ade3 Phosphoribosylformylglycinamidine synthase in Schizosaccharomyces pombe

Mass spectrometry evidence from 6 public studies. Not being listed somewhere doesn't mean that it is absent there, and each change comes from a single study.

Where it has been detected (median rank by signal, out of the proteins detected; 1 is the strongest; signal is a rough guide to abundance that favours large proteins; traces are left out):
* cultured cells  #220 of 1800 (4 studies, 84 to 230)

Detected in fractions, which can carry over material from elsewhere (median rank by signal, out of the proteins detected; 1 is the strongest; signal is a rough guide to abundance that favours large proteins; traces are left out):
* cultured cells, culture medium  #650 of 2800 (1 study)

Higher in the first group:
* phosphate starvation for 12 h vs phosphate-replete medium, in culture medium of Schizosaccharomyces pombe cells grown in defined synthetic medium for 12 h: 3.8x (n=3)

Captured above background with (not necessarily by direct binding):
* Epe1-GFP pull-down vs untagged control, in anti-GFP pull-downs from Schizosaccharomyces pombe cells: 3.2x (n=3)